Kidney proteome of LPS-treated mice with versus without acute kidney injury (rows 1–241 of 482)

Male C57BL/6 mice were all given the same intraperitoneal dose of lipopolysaccharide (10 mg/kg), and their kidneys were taken 24 h later. Animals were sorted afterwards by renal function, measured as glomerular filtration rate, blood urea nitrogen and creatinine, into sepsis-associated acute kidney injury (SA-AKI) and sepsis without kidney injury. The comparison therefore shows how kidneys that failed differ from kidneys that coped with the same septic insult.

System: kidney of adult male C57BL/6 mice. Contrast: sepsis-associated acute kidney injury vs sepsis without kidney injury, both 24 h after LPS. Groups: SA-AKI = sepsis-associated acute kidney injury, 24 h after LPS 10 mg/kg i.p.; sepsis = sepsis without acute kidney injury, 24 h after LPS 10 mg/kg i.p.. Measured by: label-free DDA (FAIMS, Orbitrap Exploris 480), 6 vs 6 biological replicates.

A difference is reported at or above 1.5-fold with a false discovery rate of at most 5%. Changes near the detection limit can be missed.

Of 5254 proteins compared, 311 were higher and 171 lower in “SA-AKI” than in “sepsis”.

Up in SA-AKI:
* Hepatitis A virus cellular receptor 1 homolog (Havcr1)	160-fold, 6/6 agree
* S-adenosylmethionine-dependent nucleotide dehydratase RSAD2 (Rsad2)	100-fold, 6/6 agree
* [Pyruvate dehydrogenase (acetyl-transferring)] kinase isozyme 4, mitochondrial (Pdk4)	66-fold, 6/6 agree
* Serum amyloid A-1 protein (Saa1)	51-fold, 6/6 agree
* Osteopontin (Spp1)	37-fold, 6/6 agree
* E3 ISG15--protein ligase Herc6 (Herc6)	31-fold, 6/6 agree
* Arginase-2, mitochondrial (Arg2)	23-fold, 6/6 agree
* Perilipin-2 (Plin2)	20-fold, 6/6 agree
* Neutrophil gelatinase-associated lipocalin (Lcn2)	16-fold, 6/6 agree
* Guanylate-binding protein 5 (Gbp5)	14-fold, 6/6 agree
* TRAF-type zinc finger domain-containing protein 1 (Trafd1)	12-fold, 6/6 agree
* Mixed lineage kinase domain-like protein (Mlkl)	11-fold, 6/6 agree
* Serine protease inhibitor A3C (Serpina3c)	10-fold, 6/6 agree
* Serine protease inhibitor A3N (Serpina3n)	9.6-fold, 6/6 agree
* Interferon-induced protein with tetratricopeptide repeats 2 (Ifit2)	9.5-fold, 6/6 agree
* Serum amyloid P-component (Apcs)	9-fold, 6/6 agree
* Metalloreductase STEAP4 (Steap4)	8.6-fold, 6/6 agree
* Sphingosine kinase 1 (Sphk1)	8.4-fold, 6/6 agree
* Interferon-induced transmembrane protein 3 (Ifitm3)	7.6-fold, 6/6 agree
* Monocyte differentiation antigen CD14 (Cd14)	7.2-fold, 6/6 agree
* Lipopolysaccharide-binding protein (Lbp)	6.6-fold, 6/6 agree
* Guanylate-binding protein 2 (Gbp2)	6.4-fold, 6/6 agree
* Heme oxygenase 1 (Hmox1)	6.1-fold, 6/6 agree
* Retinal dehydrogenase 2 (Aldh1a2)	5.9-fold, 6/6 agree
* Keratin, type I cytoskeletal 20 (Krt20)	5.9-fold, 6/6 agree
* Patatin-like phospholipase domain-containing protein 2 (Pnpla2)	5.9-fold, 6/6 agree
* Interferon-inducible GTPase 1 (Iigp1)	5.9-fold, 6/6 agree
* 2'-5'-oligoadenylate synthase-like protein 1 (Oasl1)	5.9-fold, 6/6 agree
* Hydroxymethylglutaryl-CoA synthase, mitochondrial (Hmgcs2)	5.6-fold, 6/6 agree
* Antiviral innate immune response effector IFIT1 (Ifit1)	5.6-fold, 6/6 agree
* Haptoglobin (Hp)	5.4-fold, 6/6 agree
* CD44 antigen (Cd44)	5.2-fold, 6/6 agree
* Chitinase-like protein 3 (Chil3)	4.4-fold, 6/6 agree
* Protein S100-A8 (S100a8)	4.4-fold, 6/6 agree
* Metal cation symporter ZIP14 (Slc39a14)	4.4-fold, 6/6 agree
* A-kinase anchor protein 12 (Akap12)	4.3-fold, 6/6 agree
* Protein mono-ADP-ribosyltransferase PARP14 (Parp14)	4.3-fold, 6/6 agree
* Envoplakin (Evpl)	4.3-fold, 5/5 agree
* Tumor necrosis factor receptor superfamily member 5 (Cd40)	4.3-fold, 6/6 agree
* Interferon-induced protein with tetratricopeptide repeats 3 (Ifit3)	4.2-fold, 6/6 agree
* Ubiquitin/ISG15-conjugating enzyme E2 L6 (Ube2l6)	4.1-fold, 6/6 agree
* Carboxypeptidase B2 (Cpb2)	4.1-fold, 6/6 agree
* TATA element modulatory factor (Tmf1)	4-fold, 6/6 agree
* Protein mono-ADP-ribosyltransferase PARP9 (Parp9)	4-fold, 6/6 agree
* Antigen peptide transporter 1 (Tap1)	3.9-fold, 6/6 agree
* Death domain-associated protein 6 (Daxx)	3.9-fold, 6/6 agree
* Protein Z-dependent protease inhibitor (Serpina10)	3.7-fold, 6/6 agree
* Fibroleukin (Fgl2)	3.7-fold, 6/6 agree
* U3 small nucleolar RNA-associated protein 15 homolog (Utp15)	3.6-fold, 6/6 agree
* Neutrophilic granule protein (Ngp)	3.5-fold, 6/6 agree
* Interferon-induced 35 kDa protein homolog (Ifi35)	3.5-fold, 6/6 agree
* Tyrosine-protein phosphatase non-receptor type 2 (Ptpn2)	3.5-fold, 6/6 agree
* pre-rRNA 2'-O-ribose RNA methyltransferase FTSJ3 (Ftsj3)	3.4-fold, 6/6 agree
* Importin-4 (Ipo4)	3.3-fold, 6/6 agree
* Retinaldehyde dehydrogenase 3 (Aldh1a3)	3.3-fold, 5/6 agree
* Antigen peptide transporter 2 (Tap2)	3.3-fold, 6/6 agree
* E3 ubiquitin ligase Rnf121 (Rnf121)	3.3-fold, 6/6 agree
* Exocyst complex component 6 (Exoc6)	3.2-fold, 6/6 agree
* Caspase-7 (Casp7)	3.2-fold, 6/6 agree
* ATP-dependent RNA helicase DHX58 (Dhx58)	3.1-fold, 6/6 agree
* Ribosomal oxygenase 1 (Riox1)	3-fold, 6/6 agree
* Pre-mRNA-splicing factor SYF1 (Xab2)	3-fold, 6/6 agree
* Receptor-transporting protein 4 (Rtp4)	3-fold, 6/6 agree
* Pancreatic alpha-amylase 2a5 (Amy2a5)	3-fold, 6/6 agree
* Tenascin (Tnc)	3-fold, 5/6 agree
* Dipeptidyl peptidase 1 (Ctsc)	2.9-fold, 6/6 agree
* Mimecan (Ogn)	2.9-fold, 6/6 agree
* Disks large-associated protein 4 (Dlgap4)	2.9-fold, 6/6 agree
* Cis-aconitate decarboxylase (Acod1)	2.9-fold, 6/6 agree
* Fibrinogen gamma chain (Fgg)	2.8-fold, 6/6 agree
* E3 ubiquitin-protein ligase TRIM21 (Trim21)	2.8-fold, 5/6 agree
* Polymeric immunoglobulin receptor (Pigr)	2.8-fold, 6/6 agree
* Torsin-3A (Tor3a)	2.8-fold, 6/6 agree
* N-myc-interactor (Nmi)	2.8-fold, 6/6 agree
* Apolipoprotein B-100 (Apob)	2.7-fold, 6/6 agree
* Sulfotransferase 1A1 (Sult1a1)	2.7-fold, 6/6 agree
* Guanylate cyclase activator 2B (Guca2b)	2.7-fold, 6/6 agree
* Protein S100-A9 (S100a9)	2.7-fold, 6/6 agree
* ELL-associated factor 1 (Eaf1)	2.7-fold, 6/6 agree
* Vitronectin (Vtn)	2.7-fold, 6/6 agree
* Mitogen-activated protein kinase kinase kinase kinase 4 (Map4k4)	2.7-fold, 6/6 agree
* Fibrinogen alpha chain (Fga)	2.6-fold, 6/6 agree
* Inter-alpha-trypsin inhibitor heavy chain H3 (Itih3)	2.6-fold, 6/6 agree
* Vascular cell adhesion protein 1 (Vcam1)	2.6-fold, 6/6 agree
* Somatomedin-B and thrombospondin type-1 domain-containing protein (Sbspon)	2.6-fold, 5/5 agree
* Phosphatidate phosphatase LPIN2 (Lpin2)	2.6-fold, 6/6 agree
* Trafficking protein particle complex subunit 13 (Trappc13)	2.6-fold, 6/6 agree
* Macrophage-expressed gene 1 protein (Mpeg1)	2.6-fold, 6/6 agree
* Cleavage and polyadenylation specificity factor subunit 2 (Cpsf2)	2.5-fold, 6/6 agree
* Heterogeneous nuclear ribonucleoprotein L-like (Hnrnpll)	2.5-fold, 6/6 agree
* Terminal uridylyltransferase 7 (Tut7)	2.5-fold, 6/6 agree
* DNA polymerase beta (Polb)	2.5-fold, 6/6 agree
* Alpha-1-acid glycoprotein 1 (Orm1)	2.5-fold, 6/6 agree
* Polyamine-transporting ATPase 13A3 (Atp13a3)	2.5-fold, 6/6 agree
* Keratin, type I cytoskeletal 19 (Krt19)	2.4-fold, 5/6 agree
* Procathepsin L (Ctsl)	2.4-fold, 6/6 agree
* SPARC (Sparc)	2.4-fold, 6/6 agree
* Heat shock protein beta-1 (Hspb1)	2.4-fold, 6/6 agree
* Regenerating islet-derived protein 3-beta (Reg3b)	2.4-fold, 6/6 agree
* Ferritin heavy chain (Fth1)	2.4-fold, 6/6 agree
* Semaphorin-7A (Sema7a)	2.4-fold, 6/6 agree
* Keratin, type II cytoskeletal 8 (Krt8)	2.4-fold, 6/6 agree
* Signal transducer and activator of transcription 3 (Stat3)	2.4-fold, 6/6 agree
* Phosphatidate phosphatase LPIN1 (Lpin1)	2.4-fold, 6/6 agree
* E3 ubiquitin-protein ligase DTX3L (Dtx3l)	2.3-fold, 6/6 agree
* E3 ubiquitin-protein ligase UBR5 (Ubr5)	2.3-fold, 6/6 agree
* Paired box protein Pax-8 (Pax8)	2.3-fold, 6/6 agree
* H-2 class I histocompatibility antigen, K-B alpha chain (H2-K1)	2.3-fold, 6/6 agree
* 5-aminolevulinate synthase, non-specific, mitochondrial (Alas1)	2.3-fold, 6/6 agree
* Inter alpha-trypsin inhibitor, heavy chain 4 (Itih4)	2.3-fold, 6/6 agree
* Probable ATP-dependent RNA helicase DDX56 (Ddx56)	2.3-fold, 6/6 agree
* Golgi-associated plant pathogenesis-related protein 1 (Glipr2)	2.3-fold, 6/6 agree

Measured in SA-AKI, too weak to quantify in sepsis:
* Metallothionein-2 (Mt2)	6/6 replicates
* Normal mucosa of esophagus-specific gene 1 protein (Nmes1)	6/6 replicates
* Sodium-dependent phosphate transport protein 2B (Slc34a2)	6/6 replicates
* Interferon-activable protein 205-A (Ifi205a)	6/6 replicates
* Pentraxin-related protein PTX3 (Ptx3)	6/6 replicates
* Versican core protein (Vcan)	5/6 replicates
* Asparagine synthetase [glutamine-hydrolyzing] (Asns)	6/6 replicates
* NF-kappa-B inhibitor alpha (Nfkbia)	6/6 replicates
* Toll-like receptor 2 (Tlr2)	6/6 replicates
* Serine protease inhibitor A3G (Serpina3g)	6/6 replicates

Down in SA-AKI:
* Ig gamma-2A chain C region secreted form (P01864)	54-fold, 6/6 agree
* Ig heavy chain V region 1-72 (Ighv1-72)	30-fold, 6/6 agree
* Ig heavy chain V region 5-84 (P18525)	29-fold, 2/2 agree
* Immunoglobulin heavy constant gamma 2B (Ighg2b)	18-fold, 6/6 agree
* Ig kappa chain V-V region HP 123E6 (P01646)	17-fold, 4/4 agree
* Secreted frizzled-related protein 1 (Sfrp1)	13-fold, 3/3 agree
* Ig heavy chain V region AC38 205.12 (P06330)	13-fold, 6/6 agree
* Ig heavy chain V region 93G7 (P01746)	12-fold, 6/6 agree
* Ig heavy chain V-III region J606 (P01801)	11-fold, 3/3 agree
* Immunoglobulin kappa constant (Igkc)	8-fold, 6/6 agree
* Ig gamma-3 chain C region (P03987)	7.1-fold, 6/6 agree
* Tetratricopeptide repeat protein 36 (Ttc36)	5.7-fold, 6/6 agree
* Very low-density lipoprotein receptor (Vldlr)	5.4-fold, 6/6 agree
* Klotho (Kl)	5.1-fold, 5/5 agree
* Large ribosomal subunit protein bL27m (Mrpl27)	5-fold, 6/6 agree
* Ig kappa chain V-III region PC 7132 (P01655)	4.6-fold, 2/2 agree
* Ig heavy chain V region 102 (P01750)	4.1-fold, 6/6 agree
* Tubulin beta-1 chain (Tubb1)	3.8-fold, 3/3 agree
* Immunoglobulin kappa chain variable 6-17 (Igkv6-17)	3.7-fold, 6/6 agree
* Ig kappa chain V-V region L6 (P01638)	3.4-fold, 4/5 agree
* Ig lambda-1 chain C region (P01843)	3.2-fold, 5/5 agree
* Alkaline phosphatase, tissue-nonspecific isozyme (Alpl)	3.1-fold, 6/6 agree
* Immunoglobulin heavy constant mu (Ighm)	3-fold, 6/6 agree
* Cytochrome c oxidase assembly protein COX19 (Cox19)	2.8-fold, 5/6 agree
* Fermitin family homolog 3 (Fermt3)	2.8-fold, 6/6 agree
* Ig lambda-2 chain C region (Iglc2)	2.7-fold, 4/4 agree
* Protein FAM210A (Fam210a)	2.7-fold, 6/6 agree
* Solute carrier family 2, facilitated glucose transporter member 5 (Slc2a5)	2.6-fold, 6/6 agree
* Acyl-CoA 6-desaturase (Fads2)	2.5-fold, 5/5 agree
* Solute carrier family 13 member 2 (Slc13a2)	2.5-fold, 6/6 agree
* Ras-related protein R-Ras (Rras)	2.5-fold, 5/6 agree
* Phospholipase B-like 1 (Plbd1)	2.5-fold, 6/6 agree
* Odorant-binding protein 1b (Obp1b)	2.5-fold, 5/5 agree
* Glycerophosphocholine cholinephosphodiesterase ENPP6 (Enpp6)	2.5-fold, 6/6 agree
* Small ribosomal subunit protein uS12m (Mrps12)	2.4-fold, 6/6 agree
* Kelch-like protein 9 (Klhl9)	2.3-fold, 5/5 agree
* Resistin (Retn)	2.3-fold, 5/6 agree
* Amino acid transporter heavy chain SLC3A1 (Slc3a1)	2.3-fold, 6/6 agree
* ATP-sensitive inward rectifier potassium channel 1 (Kcnj1)	2.3-fold, 6/6 agree
* Lipid transferase CIDEB (Cideb)	2.2-fold, 6/6 agree
* Complement C1q subcomponent subunit B (C1qb)	2.2-fold, 6/6 agree
* Retinol dehydrogenase 10 (Rdh10)	2.2-fold, 6/6 agree
* Lysosomal alpha-mannosidase (Man2b1)	2.2-fold, 6/6 agree
* Solute carrier family 22 member 13 (Slc22a13)	2.2-fold, 6/6 agree
* Kinesin-like protein KIFC3 (Kifc3)	2.1-fold, 6/6 agree
* Major facilitator superfamily domain-containing protein 4A (Mfsd4a)	2.1-fold, 5/5 agree
* Fatty acid-binding protein, brain (Fabp7)	2.1-fold, 6/6 agree
* Retinol-binding protein 4 (Rbp4)	2.1-fold, 6/6 agree
* Monocarboxylate transporter 12 (Slc16a12)	2.1-fold, 6/6 agree
* Solute carrier family 22 member 1 (Slc22a1)	2.1-fold, 6/6 agree
* BRCA1-associated protein (Brap)	2.1-fold, 6/6 agree
* Sodium-dependent phosphate transport protein 2A (Slc34a1)	2-fold, 6/6 agree
* UPF0598 protein C8orf82 homolog (Q8VE95)	2-fold, 6/6 agree
* Autotaxin (Enpp2)	2-fold, 6/6 agree
* Carbonic anhydrase 4 (Ca4)	2-fold, 6/6 agree
* UDP-glucuronosyltransferase 2B17 (Ugt2b17)	2-fold, 6/6 agree
* Ethanolamine kinase 1 (Etnk1)	1.9-fold, 5/6 agree
* Solute carrier organic anion transporter family member 4C1 (Slco4c1)	1.9-fold, 6/6 agree
* Glypican-4 (Gpc4)	1.9-fold, 6/6 agree
* Metal transporter CNNM2 (Cnnm2)	1.9-fold, 6/6 agree
* Solute carrier family 2, facilitated glucose transporter member 1 (Slc2a1)	1.9-fold, 6/6 agree
* COX assembly mitochondrial protein 2 homolog (Cmc2)	1.9-fold, 6/6 agree
* Solute carrier family 22 member 27 (Slc22a27)	1.9-fold, 6/6 agree
* Methionine--tRNA ligase, mitochondrial (Mars2)	1.9-fold, 6/6 agree
* Fibroblast growth factor 1 (Fgf1)	1.9-fold, 6/6 agree
* Prostaglandin-H2 D-isomerase (Ptgds)	1.9-fold, 6/6 agree
* Steroid hormone receptor ERR1 (Esrra)	1.9-fold, 6/6 agree
* Hepatocyte nuclear factor 4-alpha (Hnf4a)	1.9-fold, 6/6 agree
* Solute carrier family 22 member 6 (Slc22a6)	1.9-fold, 6/6 agree
* Small integral membrane protein 24 (Smim24)	1.9-fold, 6/6 agree
* Heparin cofactor 2 (Serpind1)	1.9-fold, 6/6 agree
* Prominin-1 (Prom1)	1.9-fold, 6/6 agree
* Receptor-type tyrosine-protein phosphatase delta (Ptprd)	1.9-fold, 6/6 agree
* Sodium/myo-inositol cotransporter (Slc5a3)	1.8-fold, 6/6 agree
* Protein CEBPZOS (Cebpzos)	1.8-fold, 6/6 agree
* DnaJ homolog subfamily C member 12 (Dnajc12)	1.8-fold, 6/6 agree
* Guanidinoacetate N-methyltransferase (Gamt)	1.8-fold, 6/6 agree
* Serine protease HTRA1 (Htra1)	1.8-fold, 6/6 agree
* Alanine aminotransferase 2 (Gpt2)	1.8-fold, 6/6 agree
* SEC14 domain and spectrin repeat-containing protein 1 (Sestd1)	1.8-fold, 6/6 agree
* Organic anion transporter 3 (Slc22a8)	1.8-fold, 6/6 agree
* Inositol oxygenase (Miox)	1.8-fold, 6/6 agree
* Kidney androgen-regulated protein (Kap)	1.8-fold, 6/6 agree
* Transmembrane and immunoglobulin domain-containing protein 1 (Tmigd1)	1.8-fold, 6/6 agree
* DnaJ homolog subfamily A member 1 (Dnaja1)	1.8-fold, 6/6 agree
* Synaptosomal-associated protein 47 (Snap47)	1.7-fold, 6/6 agree
* Plasma alpha-L-fucosidase (Fuca2)	1.7-fold, 6/6 agree
* Protein argonaute-2 (Ago2)	1.7-fold, 5/6 agree
* Lipase maturation factor 1 (Lmf1)	1.7-fold, 6/6 agree
* Pro-epidermal growth factor (Egf)	1.7-fold, 6/6 agree
* CD5 antigen-like (Cd5l)	1.7-fold, 6/6 agree
* Extracellular superoxide dismutase [Cu-Zn] (Sod3)	1.7-fold, 6/6 agree
* Beta-galactosidase-1-like protein 2 (Glb1l2)	1.7-fold, 5/6 agree
* Carbonic anhydrase 5A, mitochondrial (Ca5a)	1.7-fold, 5/6 agree
* Ig kappa chain V-VI region NQ2-17.4.1 (P04940)	1.7-fold, 6/6 agree
* Large ribosomal subunit protein uL10m (Mrpl10)	1.7-fold, 6/6 agree
* Sodium-dependent neutral amino acid transporter B(0)AT1 (Slc6a19)	1.7-fold, 6/6 agree
* Lipoyl amidotransferase LIPT1, mitochondrial (Lipt1)	1.7-fold, 5/6 agree
* Insulin-like growth factor-binding protein 4 (Igfbp4)	1.7-fold, 6/6 agree
* Proton-activated chloride channel (Pacc1)	1.7-fold, 6/6 agree
* Atypical kinase COQ8A, mitochondrial (Coq8a)	1.7-fold, 6/6 agree
* Cytochrome c oxidase subunit 7A2-like, mitochondrial (Cox7a2l)	1.7-fold, 6/6 agree
* Hyaluronidase-2 (Hyal2)	1.7-fold, 6/6 agree
* N-acetyltransferase family 8 member 3 (Nat8f3)	1.7-fold, 6/6 agree
* Corrinoid adenosyltransferase MMAB (Mmab)	1.7-fold, 6/6 agree
* Thiol S-methyltransferase TMT1B (Tmt1b)	1.7-fold, 6/6 agree
* Folate receptor alpha (Folr1)	1.7-fold, 6/6 agree
* Organic cation/carnitine transporter 2 (Slc22a5)	1.6-fold, 6/6 agree
* Glycine dehydrogenase (decarboxylating), mitochondrial (Gldc)	1.6-fold, 6/6 agree
* Prostaglandin reductase 1 (Ptgr1)	1.6-fold, 6/6 agree
* Sodium-dependent neutral amino acid transporter B(0)AT3 (Slc6a18)	1.6-fold, 6/6 agree
* Kinesin-like protein KIF12 (Kif12)	1.6-fold, 6/6 agree

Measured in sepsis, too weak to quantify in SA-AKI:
* Ig kappa chain V-III region PC 7043 (P01665)	6/6 replicates
* Ig kappa chain V-III region PC 7175 (P01671)	6/6 replicates
* Ig kappa chain V-V region MOPC 149 (P01636)	6/6 replicates
* Ig heavy chain V region 6.96 (P18528)	6/6 replicates
* Ig kappa chain V-II region 7S34.1 (P01630)	6/6 replicates
* Cell adhesion molecule CEACAM2 (Ceacam2)	6/6 replicates
* Ig heavy chain V region RF (P18524)	5/6 replicates

The strongest increases include the classic tubular injury markers KIM-1 (Havcr1) and NGAL (Lcn2), along with osteopontin, acute-phase proteins (Saa1, Serpina3n, Lbp) and interferon-stimulated proteins such as Rsad2, Ifit2 and guanylate-binding proteins. Together they point to a stronger inflammatory response in the injured kidneys. Klotho is lower. Many immunoglobulin chains are also lower in the SA-AKI group. Because the groups were defined after treatment, rather than assigned beforehand, part of the Ig difference may reflect variation between individual animals as much as kidney injury itself.